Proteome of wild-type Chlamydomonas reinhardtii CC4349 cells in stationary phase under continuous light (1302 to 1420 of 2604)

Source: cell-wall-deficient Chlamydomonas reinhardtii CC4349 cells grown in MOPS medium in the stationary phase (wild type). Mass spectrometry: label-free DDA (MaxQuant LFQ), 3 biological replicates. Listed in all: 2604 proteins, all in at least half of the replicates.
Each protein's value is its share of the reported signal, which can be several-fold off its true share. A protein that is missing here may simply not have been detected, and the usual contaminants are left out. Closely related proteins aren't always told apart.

rank,gene,description,abundance (ppm)
1302,CHLRE_17g726050v5,Ubiquitin carboxyl-terminal hydrolase,68
1303,CHLRE_08g368950v5,"3-dehydroquinate synthase, chloroplastic",68
1304,CHLRE_06g302700v5,Uncharacterized protein,68
1305,CHLRE_16g680454v5,Uncharacterized protein,68
1306,CHLRE_09g402500v5,V-type proton ATPase subunit a,68
1307,CHLRE_06g274650v5,NAD(P)-binding domain-containing protein,68
1308,CHLRE_12g538500v5,Small-subunit processome Utp12 domain-containing protein,67
1309,CHLRE_09g407016v5,CobW/HypB/UreG nucleotide-binding domain-containing protein,67
1310,CHLRE_17g696350v5,Uncharacterized protein,67
1311,CHLRE_16g681900v5,CpSecY,67
1312,CHLRE_04g215150v5,"Starch synthase, chloroplastic/amyloplastic",67
1313,CHLRE_03g164700v5,Uncharacterized protein,67
1314,CHLRE_09g394547v5,CBM20 domain-containing protein,66
1315,Cre05.g248500.t1.2,,66
1316,Cre13.g585150.t1.2,,66
1317,CHLRE_13g578100v5,Uncharacterized protein,66
1318,Cre01.g052250.t1.2,,66
1319,CHLRE_02g105500v5,Peptidase M20 dimerisation domain-containing protein,66
1320,CHLRE_06g249750v5,Uncharacterized protein,66
1321,Cre10.g430150.t1.2,,66
1322,CHLRE_08g373250v5,Proteasome subunit alpha type,65
1323,CHLRE_07g345500v5,Uncharacterized protein,65
1324,CHLRE_02g118750v5,C1q domain-containing protein,65
1325,STT7,"Serine/threonine-protein kinase stt7, chloroplastic",65
1326,CHLRE_06g258850v5,Stage V sporulation protein S,64
1327,CHLRE_11g467556v5,DAAF9 N-terminal domain-containing protein,64
1328,CHLRE_03g144707v5,"phosphoglucomutase (alpha-D-glucose-1,6-bisphosphate-dependent)",64
1329,CHLRE_13g568400v5,AAA+ ATPase domain-containing protein,64
1330,CHLRE_01g032600v5,Uncharacterized protein,64
1331,CHLRE_11g467668v5,NADH dehydrogenase [ubiquinone] 1 beta subcomplex subunit 9,64
1332,CHLRE_17g721700v5,Uncharacterized protein,64
1333,CHLRE_09g406200v5,proline--tRNA ligase,63
1334,CHLRE_02g084750v5,RRM domain-containing protein,63
1335,CHLRE_14g620600v5,Pherophorin domain-containing protein,63
1336,CHLRE_16g682750v5,Uncharacterized protein,63
1337,CHLRE_07g327350v5,Calcium/calmodulin-dependent protein kinase II association-domain domain-containing protein,63
1338,CHLRE_10g419950v5,SAM domain-containing protein,63
1339,CHLRE_15g643600v5,Iron-sulfur cluster assembly protein,63
1340,CHLRE_15g641000v5,RanBD1 domain-containing protein,62
1341,CHLRE_02g107150v5,Uncharacterized protein,62
1342,CHLRE_12g534250v5,Plastid lipid-associated protein/fibrillin conserved domain-containing protein,62
1343,CHLRE_19g751197v5,Uncharacterized protein,62
1344,CHLRE_17g728100v5,Peptidase M20 dimerisation domain-containing protein,62
1345,CHLRE_03g206929v5,Peptidase M50 domain-containing protein,62
1346,CHLRE_09g389912v5,Phospholipase A-2-activating protein,62
1347,CHLRE_10g439550v5,Oxidation resistance protein 1,62
1348,CHLRE_10g459400v5,Uncharacterized protein,62
1349,CHLRE_12g507400v5,Long-chain-fatty-acid--CoA ligase,62
1350,CHLRE_16g659350v5,Uncharacterized protein,62
1351,CHLRE_12g558450v5,spermidine synthase,62
1352,CHLRE_07g323600v5,DUF3119 family protein,61
1353,CHLRE_13g573400v5,Uncharacterized protein,61
1354,CHLRE_06g304300v5,Proteasome endopeptidase complex,61
1355,CHLRE_16g692751v5,Uncharacterized protein,61
1356,CHLRE_17g737050v5,Rab-GAP TBC domain-containing protein,61
1357,CHLRE_01g055408v5,acetate--CoA ligase,61
1358,CHLRE_13g569350v5,Flavanone 4-reductase,61
1359,CHLRE_02g077401v5,Uncharacterized protein,61
1360,CHLRE_14g630400v5,NADP-dependent oxidoreductase domain-containing protein,61
1361,CHLRE_01g046652v5,tRNA-binding domain-containing protein,61
1362,CHLRE_03g180850v5,Protein transport protein SEC23,61
1363,CHLRE_02g145050v5,GHMP kinase N-terminal domain-containing protein,60
1364,CHLRE_01g031050v5,Transcription elongation factor SPT5,60
1365,CHLRE_07g341550v5,Uncharacterized protein,60
1366,CHLRE_12g518650v5,3-beta hydroxysteroid dehydrogenase/isomerase domain-containing protein,60
1367,CHLRE_12g507450v5,Uncharacterized protein,60
1368,CHLRE_13g562450v5,Importin N-terminal domain-containing protein,60
1369,CHLRE_06g262900v5,Phosphofructokinase domain-containing protein,60
1370,Cre07.g357200.t1.2,,60
1371,Cre16.g691850.t1.2,,60
1372,CHLRE_06g261500v5,GST N-terminal domain-containing protein,60
1373,CHLRE_17g723250v5,Uncharacterized protein,60
1374,CHLRE_06g280050v5,Uncharacterized protein,60
1375,CHLRE_14g627488v5,Uncharacterized protein,59
1376,CHLRE_02g075900v5,Uncharacterized protein,59
1377,CHLRE_01g048150v5,TNase-like domain-containing protein,59
1378,CHLRE_16g683081v5,YchJ-like middle NTF2-like domain-containing protein,59
1379,CHLRE_16g662702v5,RRM domain-containing protein,59
1380,CHLRE_07g313250v5,ABC transporter domain-containing protein,59
1381,CHLRE_09g405800v5,CBS domain-containing protein,59
1382,CHLRE_09g409500v5,DNA/RNA-binding protein Alba-like domain-containing protein,59
1383,CHLRE_03g183100v5,Uncharacterized protein,59
1384,CHLRE_10g453450v5,Small nuclear ribonucleoprotein Sm D2,59
1385,CHLRE_13g608000v5,NAD(P)-binding domain-containing protein,59
1386,CHLRE_11g468359v5,Pherophorin domain-containing protein,59
1387,CHLRE_09g391949v5,Splicing factor U2af large subunit,59
1388,CHLRE_12g537450v5,Uncharacterized protein,58
1389,CHLRE_10g417950v5,Ribosome biogenesis protein BOP1 homolog,58
1390,CHLRE_10g424400v5,Proteasome subunit beta,58
1391,CHLRE_17g711750v5,Histone H2B,58
1392,CHLRE_16g683793v5,Pescadillo homolog,58
1393,DHC10,"Dynein-1-beta heavy chain, flagellar inner arm I1 complex",58
1394,CHLRE_03g174750v5,Uncharacterized protein,58
1395,CHLRE_02g095122v5,peptidylprolyl isomerase,58
1396,CHLRE_01g028600v5,Ketoreductase domain-containing protein,58
1397,CHLRE_07g353550v5,SUI1 domain-containing protein,58
1398,CHLRE_12g513500v5,Uncharacterized protein,58
1399,CHLRE_03g203450v5,40S ribosomal protein S21,58
1400,CHLRE_14g624201v5,Thioredoxin domain-containing protein,58
1401,CHLRE_09g395250v5,Cilia- and flagella-associated protein 36,58
1402,RSP4,Flagellar radial spoke protein 4,57
1403,CHLRE_03g144967v5,AAA+ ATPase domain-containing protein,57
1404,CHLRE_02g080350v5,Ubiquitin carboxyl-terminal hydrolase,57
1405,CHLRE_03g177500v5,HVA22-like protein,57
1406,CHLRE_03g176651v5,MPN domain-containing protein,57
1407,Cre08.g364650.t1.1,,57
1408,CHLRE_01g042550v5,ER membrane protein complex subunit 1,57
1409,CHLRE_09g387393v5,histone deacetylase,56
1410,CHLRE_09g395650v5,Rieske-like [2Fe-2S] domain-containing protein,56
1411,CHLRE_16g681850v5,Uridine kinase,56
1412,CHLRE_12g524400v5,HP domain-containing protein,56
1413,CHLRE_09g394621v5,CBM20 domain-containing protein,56
1414,CHLRE_01g033350v5,Aldehyde dehydrogenase domain-containing protein,56
1415,CHLRE_12g511050v5,Uncharacterized protein,56
1416,CHLRE_03g207825v5,Translation initiation factor eIF2B subunit gamma,56
1417,CHLRE_10g458500v5,aspartate kinase,56
1418,CHLRE_11g477200v5,NmrA-like domain-containing protein,56
1419,CHLRE_12g548000v5,BP28 C-terminal domain-containing protein,56
1420,CHLRE_03g149650v5,"carotenoid 9,10-dioxygenase",56